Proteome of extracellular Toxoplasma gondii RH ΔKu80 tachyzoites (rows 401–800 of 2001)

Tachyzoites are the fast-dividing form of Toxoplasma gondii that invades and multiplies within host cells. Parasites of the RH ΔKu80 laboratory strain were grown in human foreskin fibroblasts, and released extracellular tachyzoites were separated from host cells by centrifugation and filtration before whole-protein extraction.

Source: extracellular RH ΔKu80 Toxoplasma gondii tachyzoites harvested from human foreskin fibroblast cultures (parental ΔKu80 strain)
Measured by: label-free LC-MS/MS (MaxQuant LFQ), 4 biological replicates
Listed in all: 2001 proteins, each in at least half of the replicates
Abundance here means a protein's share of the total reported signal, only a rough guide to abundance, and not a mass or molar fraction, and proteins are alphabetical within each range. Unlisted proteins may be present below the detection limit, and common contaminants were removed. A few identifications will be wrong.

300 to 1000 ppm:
TGGT1_201380, putative chorismate synthase
TGGT1_201700, WD domain, G-beta repeat-containing protein
TGGT1_201800, Thioredoxin domain-containing protein
TGGT1_202380, putative rab GDI alpha
TGGT1_202390, S15 sporozoite-expressed protein
TGGT1_202500, GAPM1a
TGGT1_202770, RNA recognition motif-containing protein
TGGT1_204130, perforin-like protein PLP1
TGGT1_204480, thioredoxin domain-containing protein
TGGT1_205380, fructose-bisphospatase I
TGGT1_205580, nuclear factor NF4
TGGT1_206590, calcium-dependent protein kinase CDPK2A
TGGT1_206610, pyruvate dehydrogenase complex subunit PDH-E2
TGGT1_207770, PCI domain-containing protein
TGGT1_209150, non-proton pumping type-II NADH dehydrogenase I
TGGT1_209260, putative cytochrome c oxidase subunit
TGGT1_209290, ribosomal protein RPS28
TGGT1_211040, Sec61beta family protein
TGGT1_211420, RNA recognition motif-containing protein
TGGT1_212310, vacuolar ATP synthetase
TGGT1_214490, peptidase M16 inactive domain-containing protein
TGGT1_214770, putative small GTP binding protein rab1a
TGGT1_214940, MIC2-associated protein M2AP
TGGT1_215060, putative small GTP-binding protein sar1
TGGT1_215220, Uncharacterized protein
TGGT1_216450, peptidase, T1 family protein
TGGT1_216590, HEAT repeat-containing protein
TGGT1_217510, Inner membrane complex protein 19
TGGT1_217570, ribosomal protein RPS27
TGGT1_217820, PCI domain-containing protein
TGGT1_218280, putative eukaryotic porin
TGGT1_218520, microneme protein MIC6
TGGT1_219520, histone arginine methyltransferase PRMT1
TGGT1_219550, dihydrolipoyllysine-residue succinyltransferase component of oxoglutarate dehydrogenase
TGGT1_221670, transcriptional elongation factor FACT140
TGGT1_222160, aldehyde dehydrogenase
TGGT1_222380, importin-beta N-terminal domain-containing protein
TGGT1_222840, Ser/Thr phosphatase family protein
TGGT1_223040, Uncharacterized protein
TGGT1_223140, tRNA binding domain-containing protein
TGGT1_223410, putative eukaryotic initiation factor-4E
TGGT1_223590, proteasome subunit
TGGT1_223680, ubiquitin family protein
TGGT1_223960, ubiquitin interaction motif family protein
TGGT1_224060, putative thioredoxin
TGGT1_224900, putative adenylate kinase
TGGT1_226430, reticulon protein
TGGT1_226910, Amylo-alpha-1,6-glucosidase
TGGT1_227030, Immune mapped protein 2 N-terminal domain-containing protein
TGGT1_227280, dense granule protein GRA3
TGGT1_227600, ribosomal protein RPL34
TGGT1_227970, histone family DNA-binding protein
TGGT1_228170, inner membrane complex protein IMC2A
TGGT1_228210, 26S proteasome regulatory subunit
TGGT1_228290, phospholipase/carboxylesterase
TGGT1_228630, MIR domain-containing protein
TGGT1_229000, kelch repeat-containing protein
TGGT1_229750, Fms-interacting protein
TGGT1_229930, p25-alpha family protein
TGGT1_229950, putative 26S proteasome regulatory subunit 6b
TGGT1_230520, putative cyclophilin 1
TGGT1_230960, putative splicing factor 3b, subunit 3
TGGT1_231440, LsmAD domain-containing protein
TGGT1_231910, ATP synthase F1 gamma subunit
TGGT1_232050, DnaJ domain-containing protein
TGGT1_232600, phospholipase, patatin family protein
TGGT1_232660, Hsp70 interacting protein HIP
TGGT1_233100, SPFH domain / Band 7 family protein
TGGT1_233140, putative deoxyuridine 5-triphosphate nucleotidohydrolase
TGGT1_233450, SAG-related sequence SRS29A
TGGT1_233480, SAG-related sequence SRS29C
TGGT1_233520, ATP-dependent RNA helicase
TGGT1_234505, putative phenylalanyl-tRNA synthetase alpha chain A
TGGT1_235160, Uncharacterized protein
TGGT1_235340, Uncharacterized protein
TGGT1_239500, putative proteasome subunit alpha type
TGGT1_239530, alanine-glyoxylate aminotransferase
TGGT1_239752, N-acetylgalactosaminide beta-1,3-galactosyltransferase
TGGT1_240060, Uncharacterized protein
TGGT1_240280, S1/P1nuclease
TGGT1_243910, Cof family hydrolase subfamily protein
TGGT1_243950, putative prohibitin
TGGT1_244690, Uncharacterized protein
TGGT1_245470, mitotic checkpoint protein, BUB3 family protein
TGGT1_246130, serpin (serine proteinase inhibitor) superfamily protein
TGGT1_246540, cytochrome c1, heme protein
TGGT1_247330, Symplekin C-terminal domain-containing protein
TGGT1_247760, AMP-binding enzyme domain-containing protein
TGGT1_248600, aspartate aminotransferase
TGGT1_249250, ribosomal protein RPL35A
TGGT1_249850, GAP40 protein
TGGT1_250810, ribosomal protein RPL35
TGGT1_250820, Uncharacterized protein
TGGT1_251880, tRNA synthetases class I family protein
TGGT1_251930, enoyl-acyl carrier reductase ENR
TGGT1_252220, tetratricopeptide repeat domain containing protein
TGGT1_253900, parasite porphobilinogen synthase PBGS
TGGT1_254900, putative proteasome subunit beta type 2
TGGT1_255420, Immune mapped protein 2 N-terminal domain-containing protein
TGGT1_256770, putative eukaryotic translation initiation factor 4A, isoform 3
TGGT1_257380, Inhibitor of cysteine protease 1
TGGT1_258070, Signal recognition particle subunit SRP68
TGGT1_258390, putative DnaJ protein
TGGT1_258470, Inner membrane complex protein 24
TGGT1_258820, Transmembrane protein
TGGT1_258870A, Transmembrane protein
TGGT1_258950, lectin family protein
TGGT1_259240, ribosomal protein RPS21
TGGT1_260500, putative COPI associated protein
TGGT1_260630, DnaJ family Sec63 protein
TGGT1_261010, putative tat-binding family protein
TGGT1_261210, putative 26s proteasome subunit p55
TGGT1_262380, putative elongation factor Tu
TGGT1_262730, rhoptry protein ROP16
TGGT1_263060, Proteasome/cyclosome repeat-containing protein
TGGT1_263130, putative citrate synthase
TGGT1_263320, Uncharacterized protein
TGGT1_263520, microtubule associated protein SPM1
TGGT1_263530, putative chaperonin
TGGT1_263720, HMG (high mobility group) box domain-containing protein
TGGT1_263810, Uncharacterized protein
TGGT1_264080, acyl carrier protein ACP
TGGT1_265530, RNA recognition motif-containing protein
TGGT1_266990, beta-COP
TGGT1_267080, putative 26S protease regulatory subunit 4
TGGT1_268810, ck2 beta subunit
TGGT1_268890, citrate synthase I
TGGT1_269180, MIF4G domain-containing protein
TGGT1_269885B, rhoptry metalloprotease toxolysin TLN1
TGGT1_271930, Inner membrane complex protein 20
TGGT1_273370, putative coatomer gamma 2-subunit protein
TGGT1_273490, putative glutamine synthetase, type I
TGGT1_273960, chaperonin GroS protein
TGGT1_274060, 2-oxoglutarate/malate translocase OMT
TGGT1_277000, putative transport protein Sec24
TGGT1_277500, putative 26S proteasome regulatory subunit 7
TGGT1_280380, poly(ADP-ribose) glycohydrolase
TGGT1_280710, putative 20S proteasome subunit beta 7
TGGT1_284540, ATP synthase F1, delta subunit protein
TGGT1_285980B, glucosephosphate-mutase GPM1
TGGT1_286080, elongation factor 2 family protein
TGGT1_286590, microtubule associated protein SPM2
TGGT1_286630, redoxin domain-containing protein
TGGT1_288740, putative L-asparaginase
TGGT1_289330, ubiquitin carboxyl-terminal hydrolase family 2 protein
TGGT1_289580, strictosidine synthase subfamily protein
TGGT1_289600, heat shock protein HSP29
TGGT1_289750, ribosomal-ubiquitin protein RPL40
TGGT1_290005, putative proteasome subunit beta type 1
TGGT1_290890, putative carbonyl reductase 1
TGGT1_291680, Sec23/Sec24 trunk domain-containing protein
TGGT1_292220, PCI domain-containing protein
TGGT1_293570, putative translocation protein sec62
TGGT1_294898, tetratricopeptide repeat-containing protein
TGGT1_295040, HEAT repeat-containing protein
TGGT1_295360, Inner membrane complex protein 18
TGGT1_297430, Chromatin target of PRMT1 protein C-terminal domain-containing protein
TGGT1_297470, putative myosin light chain 2
TGGT1_297810, Uncharacterized protein
TGGT1_299810, cysteine-tRNA synthetase (CysRS)
TGGT1_300190, ribosomal protein RPL37A
TGGT1_300280, LSM domain-containing protein
TGGT1_304710, putative eukaryotic peptide chain release factor
TGGT1_304770, ubiquitin-conjugating enzyme subfamily protein
TGGT1_305290, putative vacuolar atp synthase subunit e
TGGT1_305340, corepressor complex CRC230
TGGT1_305860, calcium-dependent protein kinase CDPK3
TGGT1_305980, pyruvate dehydrogenase complex subunit PDH-E3I
TGGT1_306330, phospholipase
TGGT1_306930, putative proteasome subunit beta type 7 precursor
TGGT1_306960, phenylalanine--tRNA ligase, beta subunit protein
TGGT1_307810, Uncharacterized protein
TGGT1_307850, 6-phosphogluconate dehydrogenase
TGGT1_309740, LSM domain-containing protein
TGGT1_310010, rhoptry neck protein RON1
TGGT1_310070, putative methyltransferase
TGGT1_310700, serine/threonine phosophatase PP1
TGGT1_310750, emp24/gp25L/p24 family protein
TGGT1_311310, protein phosphatase 2B catalytic subunit, calcineurin family phosphatse superfamily protein
TGGT1_311360, protein kinase G AGC kinase family member PKG
TGGT1_312150, Transmembrane protein
TGGT1_312270, rhoptry protein ROP13
TGGT1_312600, heat shock protein HSP21
TGGT1_314090, proteasome beta subunit
TGGT1_314100, tetratricopeptide repeat-containing protein
TGGT1_314400, putative pyruvate dehydrogenase E1 component, beta subunit
TGGT1_314970, root hair defective 3 gtp-binding protein (rhd3) protein
TGGT1_315610, Uncharacterized protein
TGGT1_316540, IMC sub-compartment protein ISP3
TGGT1_318440, helicase associated domain (ha2) protein
TGGT1_319850, splicing factor U2AF family SnRNP auxilary factor large subunit, RRM domain-containing protein
TGGT1_319870, ubiquitin-conjugating enzyme subfamily protein
TGGT1_320210, WD domain, G-beta repeat domain containing protein
TGGT1_321520, CS domain-containing protein
TGGT1_410360, putative transmembrane protein
TGGT1_411760, actin

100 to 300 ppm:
TGGT1_202200, Inositol polyphosphate-related phosphatase domain-containing protein
TGGT1_202830, putative Elicitor-responsive protein
TGGT1_202870, SAP domain-containing protein
TGGT1_203630, ribosomal protein RPL44
TGGT1_203990, rhoptry protein ROP12
TGGT1_205010, putative U2 small nuclear ribonucleoprotein family protein
TGGT1_205320, Uncharacterized protein
TGGT1_205350, putative integral membrane protein, GNS1/SUR4 family protein
TGGT1_206510, toxolysin TLN4
TGGT1_208370, putative myosin heavy chain
TGGT1_208530, nicotinate phosphoribosyltransferase
TGGT1_208560, carrier superfamily protein
TGGT1_208590, putative vacuolar ATP synthase subunit 54kD
TGGT1_209985, cAMP-dependent protein kinase
TGGT1_210370, RNA helicase-1
TGGT1_211710, TB2/DP1, HVA22 family protein
TGGT1_212250, XPG N-terminal domain-containing protein
TGGT1_212260, Sjogrens syndrome/scleroderma autoantigen 1 (Autoantigen p27) protein
TGGT1_213870, UBA/TS-N domain-containing protein
TGGT1_213900, regulator of chromosome condensation RCC1
TGGT1_214270, putative translation initiation factor IF-2
TGGT1_214320, facilitative glucose transporter GT1
TGGT1_214440, 4-phosphopantetheinyl transferase superfamily protein
TGGT1_214575, Uncharacterized protein
TGGT1_214930, ATPTG10-like domain-containing protein
TGGT1_215280, succinate dehydrogenase
TGGT1_215775, rhoptry protein ROP8
TGGT1_216180, Transmembrane protein
TGGT1_216260, putative eukaryotic initiation factor-2B, gamma subunit
TGGT1_217540, RNA recognition motif-containing protein
TGGT1_218240, Transmembrane protein
TGGT1_218530, proteasome-interacting thioredoxin domain-containing protein
TGGT1_218540, putative peptidase S15
TGGT1_218920, putative proteasome subunit beta type
TGGT1_219140, EF-1 guanine nucleotide exchange domain-containing protein
TGGT1_219280, actin like protein ALP1
TGGT1_219700, putative DNA replication licensing factor MCM4
TGGT1_220860, DEAD/DEAH box helicase
TGGT1_220950, Mitochondrial association factor 1
TGGT1_221170, CAAX metallo endopeptidase
TGGT1_221320, acetyl-CoA carboxylase ACC1
TGGT1_221522, adaptor complexes medium subunit family protein
TGGT1_221870, Uncharacterized protein
TGGT1_221950, putative splicesome-associated protein
TGGT1_222020, phosphoglycerate kinase PGKII
TGGT1_223540, importin-beta N-terminal domain-containing protein
TGGT1_223930, RNA recognition motif-containing protein
TGGT1_225540, Uncharacterized protein
TGGT1_226570, Uncharacterized protein
TGGT1_226860, SAG-related sequence SRS67
TGGT1_226980, Uncharacterized protein
TGGT1_227960, PCI domain-containing protein
TGGT1_229650, josephin protein
TGGT1_229920, Transmembrane protein
TGGT1_230340, Uncharacterized protein
TGGT1_230350, EF-hand domain-containing protein
TGGT1_230380, protein translocation complex, SEC61 gamma subunit
TGGT1_230850, Uncharacterized protein
TGGT1_231160, Uncharacterized protein
TGGT1_231210, sarcalumenin/eps15 family protein
TGGT1_231920, oxidoreductase, short chain dehydrogenase/reductase family protein
TGGT1_232370, CW-type Zinc Finger protein
TGGT1_232830, putative vacuolar proton translocating ATPase subunit A
TGGT1_233500, triose-phosphate isomerase TPI-II
TGGT1_234420, ATPase, AAA family protein
TGGT1_235450, ubiquitin-conjugating enzyme subfamily protein
TGGT1_236580, Prp31-15.5k-U4 Snrna Complex family protein
TGGT1_236910, putative U2 snRNP auxiliary factor
TGGT1_236950, Uncharacterized protein
TGGT1_237140, putative ethylene inducible protein
TGGT1_237150, putative minor histocompatibility antigen h13
TGGT1_237250, GOLD domain-containing protein
TGGT1_238040A, protein disulfide-isomerase domain-containing protein
TGGT1_238070, glutaredoxin domain-containing protein
TGGT1_238100, transmembrane protein
TGGT1_238180, putative 26s proteasome regulatory complex subunit
TGGT1_239330, ribosomal protein RPL37
TGGT1_240860, acyltransferase domain-containing protein
TGGT1_240870, putative beta adaptin protein
TGGT1_242660, putative vacuolar sorting protein 35
TGGT1_243580, putative Hit family protein involved in cell-cycle regulation
TGGT1_243930, Uncharacterized protein
TGGT1_244250, Uncharacterized protein
TGGT1_244650, putative eukaryotic initiation factor-5
TGGT1_245490, microneme protein MIC8
TGGT1_245620, ribosomal-ubiquitin protein RPS27A
TGGT1_246580, Transmembrane protein
TGGT1_247450, C3H1-type domain-containing protein
TGGT1_247460, proliferating cell nuclear antigen PCNA1
TGGT1_247770, Transmembrane protein
TGGT1_248740, Uncharacterized protein
TGGT1_249970, Uncharacterized protein
TGGT1_250340, centrin 2
TGGT1_252360, rhoptry kinase family protein ROP24 (incomplete catalytic triad)
TGGT1_253730, importin-beta N-terminal domain-containing protein
TGGT1_254390, CRAL/TRIO domain-containing protein
TGGT1_254690, phospholipase/carboxylesterase
TGGT1_254940, MIF4G domain-containing protein
TGGT1_257040, TB2/DP1, HVA22 family protein
TGGT1_257350, putative eukaryotic translation initiation factor
TGGT1_257530, transporter, major facilitator family protein
TGGT1_257740, UMP-CMP kinase
TGGT1_258060, putative myosin heavy chain
TGGT1_258660, rhoptry protein ROP6
TGGT1_259010, putative vacuolar ATP synthase subunit d
TGGT1_259630, Uncharacterized protein
TGGT1_259660, orotate phosphoribosyltransferase
TGGT1_260240, ccr4-associated factor family protein
TGGT1_260540, alveolin domain containing intermediate filament IMC14
TGGT1_261250, histone H2A1
TGGT1_261600, creatinase domain-containing protein
TGGT1_262720, putative eukaryotic initiation factor-1A
TGGT1_262920, trypsin domain-containing protein
TGGT1_263080, Uncharacterized protein
TGGT1_264040, Uncharacterized protein
TGGT1_264440, signal recognition particle receptor beta subunit protein
TGGT1_264830, Transportin-3
TGGT1_265090, Uncharacterized protein
TGGT1_265250, RNA recognition motif-containing protein
TGGT1_265310, putative heat shock protein 40
TGGT1_266460, putative small ubiquitin family modifier
TGGT1_266760, isocitrate dehydrogenase
TGGT1_267330, fumarate hydratase
TGGT1_267420, putative mago nashi family protein 2
TGGT1_267500, Stripes inner membrane complex protein
TGGT1_267810, Rab 5
TGGT1_268870, tetratricopeptide repeat-containing protein
TGGT1_269250, Mov34/MPN/PAD-1 family protein
TGGT1_269442, putative calmodulin
TGGT1_269650, FFD and TFG box motifs protein
TGGT1_269840, proteasome regulatory subunit
TGGT1_270240, MAG1 protein
TGGT1_270320, protein phosphatase 2C domain-containing protein
TGGT1_270550, putative gamma-glutamyl phosphate reductase
TGGT1_270830, small nuclear ribonucleoprotein
TGGT1_271888, putative 3-ketoacyl-CoA reductase
TGGT1_272400, casein kinase ii regulatory subunit protein
TGGT1_272660, Inhibitor of cysteine protease 2
TGGT1_273130, SAG-related sequence SRS30A
TGGT1_273560, putative kinesin heavy chain
TGGT1_273870, SWI2/SNF2 ISWI-like (AT hook)
TGGT1_274190, putative eukaryotic initiation factor 2B epsilon subunit
TGGT1_275802, SRP72 RNA-binding domain-containing protein
TGGT1_277720, GDA1/CD39 (nucleoside phosphatase) family protein
TGGT1_277760, putative adenylosuccinate lyase
TGGT1_278530, putative multiprotein bridging factor type 1 family transcriptional co-activator
TGGT1_280490, U-box domain-containing protein
TGGT1_282180, Uncharacterized protein
TGGT1_283510, IMC-associated protein 1
TGGT1_283540, Uncharacterized protein
TGGT1_286090, putative translation initiation factor SUI1
TGGT1_286600, Uncharacterized protein
TGGT1_286720, heat shock protein HSP28
TGGT1_286750, MA3 domain-containing protein
TGGT1_288750, ubiquinol-cytochrome c reductase
TGGT1_288830, NADH dehydrogenase (NDH2-II)
TGGT1_289970, Uncharacterized protein
TGGT1_290030, Transmembrane protein
TGGT1_291140, CCR4-Not complex component, Not1 protein
TGGT1_291850, ribosomal protein RPS30
TGGT1_291950, RNA recognition motif-containing protein
TGGT1_293360, Uncharacterized protein
TGGT1_293430, Transmembrane protein
TGGT1_293580, prefoldin subunit protein
TGGT1_293590, putative 3-oxoacyl-acyl-carrier protein synthase I/II
TGGT1_293630, C2H2-type domain-containing protein
TGGT1_294200, glucose-6-phosphate 1-dehydrogenase
TGGT1_294710, RNA recognition motif-containing protein
TGGT1_294790, Uncharacterized protein
TGGT1_295710, HECT-domain (ubiquitin-transferase) domain-containing protein
TGGT1_297720, trehalose-phosphatase
TGGT1_297960B, rhoptry neck protein RON6
TGGT1_297970, aspartyl aminopeptidase
TGGT1_299110, cleft lip and palate transmembrane protein 1 (clptm1) protein
TGGT1_300310, 26S proteasome regulatory subunit, S6a family AAA ATpase
TGGT1_301420, Spindle assembly abnormal protein 6 N-terminal domain-containing protein
TGGT1_306030, glutathione s-transferase, n-terminal domain containing protein
TGGT1_306650, DUF6827 domain-containing protein
TGGT1_306670, NADH-ubiquinone reductase complex 1 MLRQ subunit
TGGT1_306970, thymidylate kinase
TGGT1_308810B, rhoptry neck protein RON9
TGGT1_309560, nmda receptor glutamate-binding chain
TGGT1_310040, putative ubiquitin conjugating enzyme E2
TGGT1_310460, Rab6
TGGT1_310780, dense granule protein GRA4
TGGT1_311090, ubiquitin carboxyl-terminal hydrolase
TGGT1_311480, Apical cap protein 1
TGGT1_311890, Uncharacterized protein
TGGT1_312200, serine/threonine protein phosphatase
TGGT1_313270, Uncharacterized protein
TGGT1_313370, Leucine rich repeat protein
TGGT1_313560, putative 60S ribosomal protein L7a
TGGT1_313670, adaptin n terminal region domain-containing protein
TGGT1_315110, prefoldin, alpha subunit protein
TGGT1_315490, rhoptry protein ROP10
TGGT1_315760, AP2 domain transcription factor AP2XI-4
TGGT1_316330, superoxide dismutase SOD2
TGGT1_316340, Inner membrane complex protein 22
TGGT1_318510, putative N-ethylmaleimide-sensitive fusion protein
TGGT1_318580, glucosephosphate-mutase GPM2
TGGT1_318710, ATP-binding cassette sub-family F member 1
TGGT1_319530, splicing factor SF2
TGGT1_321420, kelch repeat-containing protein
TGGT1_321650, Protein kinase domain-containing protein